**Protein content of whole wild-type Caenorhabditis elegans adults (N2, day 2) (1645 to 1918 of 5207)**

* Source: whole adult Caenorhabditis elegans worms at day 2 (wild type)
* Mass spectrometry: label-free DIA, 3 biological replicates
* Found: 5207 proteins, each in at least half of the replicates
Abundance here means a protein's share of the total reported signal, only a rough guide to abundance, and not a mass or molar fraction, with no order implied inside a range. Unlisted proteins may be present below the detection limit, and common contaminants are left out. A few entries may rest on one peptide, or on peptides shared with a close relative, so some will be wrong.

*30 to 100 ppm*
5N226 (Alpha-2-macroglobulin RAP C-terminal domain-containing protein); acds-10 (Acyl-CoA dehydrogenase family member 11); acin-1 (SAP domain-containing protein); aipl-1 (Anaphase-promoting complex subunit 4-like WD40 domain-containing protein); ajm-1/ketn-1 (Apical junction molecule ajm-1); arx-6 (Probable actin-related protein 2/3 complex subunit 4); asna-1 (ATPase asna-1); asns-2 (Asparagine synthetase [glutamine-hydrolyzing]); C02B10.3 (EGF-like domain-containing protein C02B10.3); C05D9.3 (Uncharacterized integrin beta-like protein C05D9.3); C10C5.3 (N-acyl-aliphatic-L-amino acid amidohydrolase); C17C3.1 (Palmitoyl-CoA hydrolase).
C17G1.2 (Uncharacterized protein); C35D10.6 (NADP-dependent oxidoreductase domain-containing protein); C44C10.9 (CX domain-containing protein); C47B2.2 (Phosphoribosyltransferase domain-containing protein); cah-5 (Putative carbonic anhydrase 5); cash-1 (Striatin N-terminal domain-containing protein); cav-1 (Caveolin-1); cbl-1 (plant cystathionine gamma-synthase); cdc-5l (Cell division cycle 5-like protein); cec-7 (Chromo domain-containing protein); CELE_D1086.6 (DUF19 domain-containing protein); CELE_F07E5.5 (CCHC-type domain-containing protein).
CELE_F17H10.2 (MARVEL domain-containing protein); CELE_F19B6.1 (Uridine kinase); CELE_F23B12.4 (ShKT domain-containing protein); CELE_F28B3.10 (Chloride channel protein CLC-d); CELE_F33H2.6 (Regulator of microtubule dynamics protein 1); CELE_F38A5.2 (TraB domain-containing protein); CELE_F39H2.3 (Aminomethyltransferase folate-binding domain-containing protein); CELE_F40F8.11 (NADAR domain-containing protein); CELE_F42G10.1 (Peptidase_M13 domain-containing protein); CELE_F48C1.6 (OCIA domain-containing protein); CELE_F49D11.10 (WD_REPEATS_REGION domain-containing protein); CELE_F53F1.3 (NADP-dependent oxidoreductase domain-containing protein).
CELE_F54E2.1 (CUB_2 domain-containing protein); CELE_F55F8.2 (ATP-dependent RNA helicase); CELE_F57C2.5 (Strictosidine synthase conserved region domain-containing protein); CELE_F57H12.6 (DUF148 domain-containing protein); CELE_F58B4.5 (CHK kinase-like domain-containing protein); CELE_H34I24.2 (CUB domain-containing protein); CELE_K07F5.15 (Leydig cell tumor 10 kDa protein homolog); CELE_R119.3 (DeHydrogenases, Short chain); CELE_R148.3 (DUF4476 domain-containing protein); CELE_T01B7.5 (Sas10 C-terminal domain-containing protein); CELE_T01E8.1 (F-box domain-containing protein); CELE_T03G6.3 (Ectonucleotide pyrophosphatase/phosphodiesterase family member 6).
CELE_T04F3.1 (Aminotransferase class I/classII large domain-containing protein); CELE_T06D8.9 (Store-operated calcium entry-associated regulatory factor); CELE_T06E6.1 (WD repeat-containing protein 74); CELE_T09B4.5 (Uncharacterized protein); CELE_T10F2.2 (Mitochondrial ornithine transporter 1); CELE_T19D12.4 (VWFA domain-containing protein); CELE_T20D3.6 (HIG1 domain-containing protein); CELE_T24H7.2 (Hypoxia up-regulated protein 1); CELE_T26E3.4 (RWD domain-containing protein); CELE_W04G3.5 (Ribose-phosphate pyrophosphokinase N-terminal domain-containing protein); CELE_W06A7.2 (Uncharacterized protein); CELE_W07E11.1 (glutamate synthase (NADH)).
CELE_Y111B2A.12 (WD_REPEATS_REGION domain-containing protein); CELE_Y116A8C.27 (ATP synthase mitochondrial F1 complex assembly factor 2); CELE_Y14H12B.1 (C2H2-type domain-containing protein); CELE_Y18H1A.4 (Histidine phosphatase family protein); CELE_Y32F6A.5 (Retinoid-inducible serine carboxypeptidase); CELE_Y37D8A.19 (Secreted protein); CELE_Y38A10A.7 (N-alpha-acetyltransferase 40); CELE_Y38E10A.22 (Armadillo-type protein); CELE_Y42H9AR.1 (PDZ GRASP-type domain-containing protein); CELE_Y47G6A.18 (Golgi phosphoprotein 3 homolog sauron); CELE_Y48G9A.9 (Protein-tyrosine phosphatase); CELE_Y49G5A.1 (BPTI/Kunitz inhibitor domain-containing protein).
CELE_Y53C12B.1 (U3 small nucleolar RNA-associated protein 13 C-terminal domain-containing protein); CELE_Y55F3AR.2 (Thioredoxin domain-containing protein); CELE_Y57A10A.27 (Armadillo repeat-containing protein 4); CELE_Y71G12B.10 (hydroxymethylglutaryl-CoA lyase); CELE_Y73C8B.3 (AB hydrolase-1 domain-containing protein); CELE_Y73E7A.1 (Coiled-coil domain-containing protein); CELE_Y75B8A.7 (U3 small nucleolar ribonucleoprotein protein MPP10); CELE_ZC434.9 (ShKT domain-containing protein); CELE_ZK1055.7 (Protein F37C4.5); CELE_ZK813.1 (FIP (Fungus-Induced Protein) Related); CELE_ZK813.3 (FIP (Fungus-Induced Protein) Related); chch-3 (MICOS complex subunit MIC19).
cid-1 (4Fe-4S ferredoxin-type domain-containing protein); cisd-3.1 (Iron-binding zinc finger CDGSH type domain-containing protein); ckc-1 (ethanolamine kinase); clec-150 (C-type lectin domain-containing protein); clec-87/clec-91 (C-type lectin domain-containing protein 87); clec-91/clec-87 (C-type lectin domain-containing protein 91); cnp-2 (Calcineurin-interacting protein 2); cox-5b (COX5B-domain-containing protein); cpna-2 (Copine family protein 2); cpt-1 (carnitine O-palmitoyltransferase); csnk-1 (Casein kinase I gamma); cuc-1 (Copper transport protein ATOX1).
cyp-35a2 (CYtochrome P450 family); dap-3 (Small ribosomal subunit protein mS29); dbn-1 (DreBriN 1/DreBriN-like (Where Drebrin is from Developmentally REgulated BRaIN protein) family homolog); dcs-1 (m7GpppX diphosphatase); ddo-2/ddo-1 (D-aspartate oxidase 2); del-6 (Amiloride-sensitive sodium channel); dhs-1 (Retinol dehydrogenase 12-like); dhs-22 (DeHydrogenases, Short chain); dis-3 (Probable exosome complex exonuclease RRP44); dnc-1 (Dynactin subunit 1); dnj-29 (J domain-containing protein); E02H1.6 (Adenylate kinase isoenzyme 6 homolog).
ech-2 (Enoyl-CoA hydratase domain-containing protein 3, mitochondrial); egc-2 (CCHC-type domain-containing protein); emg-1 (Ribosomal RNA small subunit methyltransferase nep-1); exos-4.2 (Exoribonuclease phosphorolytic domain-containing protein); F07F6.4 (Uncharacterized protein F07F6.4); F09G8.7 (Uncharacterized protein F09G8.7); F13B12.4 (Putative pyridoxal-phosphate dependent protein F13B12.4); F40A3.3 (Phosphatidylethanolamine-binding protein homolog F40A3.3); F56F10.1 (Putative serine protease F56F10.1); fahd-1 (Oxaloacetate tautomerase fahd-1, mitochondrial); fkb-4 (peptidylprolyl isomerase); fln-2 (Calponin-homology (CH) domain-containing protein).
gcs-1 (Glutamate--cysteine ligase); gldi-2 (EGF-like domain-containing protein); glrx-22 (Glutaredoxin domain-containing protein); glt-1 (Excitatory amino acid transporter); gpa-11/gpa-6 (Guanine nucleotide-binding protein alpha-11 subunit); gss-1 (Glutathione synthetase); gst-42 (Probable maleylacetoacetate isomerase); gyg-2 (glycogenin glucosyltransferase); haf-9 (ABC-type antigen peptide transporter); hda-1 (Histone deacetylase 1); hecd-1 (E3 ubiquitin-protein ligase hecd-1); his-74/his-2/his-71 (Histone H3.3-like type 2).
hmg-11 (HMG); hpo-8 (Very-long-chain (3R)-3-hydroxyacyl-CoA dehydratase hpo-8); hsr-9 (Protein hsr-9); hxk-2 (Phosphotransferase); ifc-1/ifc-2 (Intermediate filament protein ifc-1); imp-2 (Intramembrane protease 2); ipla-1 (Intracellular phospholipase A1); istr-1 (IST1 homolog); ivns-1 (BTB domain-containing protein); lias-1 (Lipoyl synthase, mitochondrial); lin-40 (DIOX_N domain-containing protein); lis-1 (Lissencephaly-1 homolog).
lro-1 (Lysosome-Related Organelle protein); lron-8 (LRRCT domain-containing protein); mboa-6 (Lysophospholipid acyltransferase 5); mcm-6 (DNA replication licensing factor mcm-6); mei-2 (Meiotic spindle formation protein 2); metl-13 (Methyltransferase domain-containing protein); miro-1 (Mitochondrial Rho GTPase 1); mix-1 (Mitotic chromosome and X-chromosome-associated protein mix-1); mmab-1 (Corrinoid adenosyltransferase MMAB); mop-25.2 (MO25-like protein 2); mrpl-2 (Large ribosomal subunit protein uL2 C-terminal domain-containing protein); mrpl-20 (Mitochondrial Ribosomal Protein, Large).
mrpl-28 (Large ribosomal subunit protein bL28m); mrpl-4 (Large ribosomal subunit protein uL4m); mrpl-41 (Large ribosomal subunit protein mL41); mrpl-45 (Large ribosomal subunit protein mL45); mrpl-46 (Large ribosomal subunit protein mL46); mrpl-47 (Large ribosomal subunit protein uL29m); mrps-15 (Small ribosomal subunit protein uS15m); mrps-18b (28S ribosomal protein S18-2, mitochondrial); mrps-18C (Large ribosomal subunit protein uL3m); mrps-2 (Small ribosomal subunit protein uS2m); mrps-25 (Small ribosomal subunit protein mS25); mrps-30 (Mitochondrial Ribosomal Protein, Small).
mrps-31 (Small ribosomal subunit protein mS31); mrps-5 (Small ribosomal subunit protein uS5m); ndua-13 (NADH dehydrogenase [ubiquinone] 1 alpha subcomplex subunit 13); ndub-11 (NADH dehydrogenase [ubiquinone] 1 beta subcomplex subunit 11, mitochondrial); ndx-9 (NAD-capped RNA hydrolase ndx-9); nol-16 (Nucleolar protein 16); npp-12 (BIG2 domain-containing protein); npp-18 (Nucleoporin SEH1); npp-19 (Nucleoporin NUP35); npp-25 (Transmembrane protein 33 homolog); npp-6 (NUP160 middle TPR domain-containing protein); npp-8 (Nucleoporin_N domain-containing protein).
nprt-1 (Nicotinate phosphoribosyltransferase); nspg-14 (DUF19 domain-containing protein); ntl-3 (Not3 domain-containing protein); ntl-9 (CCR4-NOT transcription complex subunit 9); nuc-1 (Deoxyribonuclease-2); nud-2 (Protein nud-2); nxf-1 (Nuclear RNA export factor 1); oxy-5 (Uncharacterized protein); pat-6 (Paralyzed arrest at two-fold protein 6); pbo-1 (EF-hand domain-containing protein); pcbd-1 (Putative pterin-4-alpha-carbinolamine dehydratase); pcp-1 (Putative serine protease pcp-1).
pfd-1 (Probable prefoldin subunit 1); pie-1 (Pharynx and intestine in excess protein 1); plk-1/plk-2 (Serine/threonine-protein kinase plk-1); pnpt-1 (polyribonucleotide nucleotidyltransferase); pqn-27 (Prion-like-(Q/N-rich)-domain-bearing protein); praf-3 (PRA1 family protein); prel-1 (PRELI/MSF1 domain-containing protein); prmt-5 (Protein arginine N-methyltransferase 5); prp-18 (Pre-mRNA-splicing factor 18); prp-21 (Pre-RNA processing 21); R05D3.9/R05D3.10 (Uncharacterized protein R05D3.9); R12E2.11 (Orotate phosphoribosyltransferase).
R74.7 (Putative tRNA (cytidine(32)/guanosine(34)-2'-O)-methyltransferase); rab-18 (Ras-related protein Rab-18); rab-6.2/rab-6.1 (Ras-related protein rab-6.2); raga-1 (GTP-binding protein); ran-2 (Ran GTPase-activating protein 2); rap-1 (Ras-related protein Rap-1); rbm-22 (Pre-mRNA-splicing factor RBM22); rbm-34 (RRM domain-containing protein); rbm-39 (RRM domain-containing protein); rde-12 (DEAD-box ATP-dependent RNA helicase rde-12); rer-1 (Protein RER1 homolog); rfc-2 (Replication factor C subunit 2).
rfc-4 (Replication factor C subunit 4); rml-4 (dTDP-D-glucose 4,6-dehydratase); rnp-8 (RRM domain-containing protein); rpb-7 (DNA-directed RNA polymerase II subunit RPB7); scav-2 (SCAVenger receptor (CD36 family) related); scpl-4 (Mitochondrial import inner membrane translocase subunit TIM50); sec-62 (Translocation protein SEC62); slc-25a10 (Mitochondrial dicarboxylate carrier); snrp-40.1 (U5 small nuclear ribonucleoprotein 40 kDa protein); spr-2 (Suppressor of presenilin-2); sptl-2 (Serine palmitoyltransferase 2); srlf-1 (SXP/RAL-2 family protein Ani s 5-like cation-binding domain-containing protein).
sun-1 (Sun domain-containing protein 1); sup-26 (RRM domain-containing protein); sur-6 (Serine/threonine-protein phosphatase 2A regulatory subunit sur-6); T03F6.3 (Glucosamine-6-phosphate deaminase); T13F2.2 (Putative RNA polymerase II transcriptional coactivator); T20B12.3 (Uncharacterized protein T20B12.3); T28D9.1 (Uncharacterized protein T28D9.1); tag-335 (Mannose-1-phosphate guanylyltransferase catalytic subunit beta); tag-72 (mRNA cap guanine-N(7) methyltransferase); tbg-1 (Tubulin gamma chain); teg-4 (Splicing factor 3B subunit 3); tmem-120 (Transmembrane protein 120 homolog).
toe-1 (HEAT repeat-containing protein 1 homolog); top-1 (DNA topoisomerase 1); tpxl-1 (TPX2 domain-containing protein); trm-1 (tRNA (guanine(26)-N(2))-dimethyltransferase); twf-2 (Twinfilin); ubc-12 (NEDD8-conjugating enzyme ubc-12); ubc-13 (Ubiquitin-conjugating enzyme E2 13); ubxn-1 (UBX domain-containing protein 1); ufd-2 (Ubiquitin conjugation factor E4 ufd-2); ufd-3 (Ubiquitin fusion degradation protein 3 homolog); ugt-21 (UDP-glucuronosyltransferase); ugt-48 (Putative UDP-glucuronosyltransferase ugt-48).
ugt-50 (Putative UDP-glucuronosyltransferase ugt-50); unc-45 (UNC-45); unc-59 (Septin); unc-95 (LIM domain-containing protein unc-95); vem-1 (Protein vem-1); vps-29 (Vacuolar protein sorting-associated protein 29); vps-35 (Vacuolar protein sorting-associated protein 35); vti-1 (t-SNARE coiled-coil homology domain-containing protein); vwa-8 (VWFA domain-containing protein); wdr-46 (WD repeat-containing protein 46); wrk-1 (Ig-like domain-containing protein); xdh-1 (xanthine dehydrogenase).
xpo-3 (Exportin-T); xpo-7 (Exportin-7); Y45G12B.3 (L-2-hydroxyglutarate dehydrogenase, mitochondrial); ZC412.3 (Uncharacterized protein ZC412.3); ZK1127.5 (Probable RNA 3'-terminal phosphate cyclase-like protein); ZK1320.3 (Uncharacterized protein ZK1320.3); ZK512.2 (Probable ATP-dependent RNA helicase DDX55 homolog); ZK512.7 (Uncharacterized protein ZK512.7); ZK795.3 (Brix domain-containing protein ZK795.3); zwl-1 (Protein zwilch homolog).